PCBD1 – Uncharacterized protein, Cavia porcellus [A0A286XGX7]

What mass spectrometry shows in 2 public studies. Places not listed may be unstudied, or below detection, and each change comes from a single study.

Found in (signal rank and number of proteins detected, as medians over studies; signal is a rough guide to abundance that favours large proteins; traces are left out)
* sclera | no. 1200 of 6100 (1 study)
* choroid | no. 2200 of 6700 (1 study)
* retina | no. 2500 of 6600 (1 study)

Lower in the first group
* aortic constriction plus isoproterenol heart failure vs sham control, in left ventricle free wall of guinea pig hearts: 2.3-fold (n=4)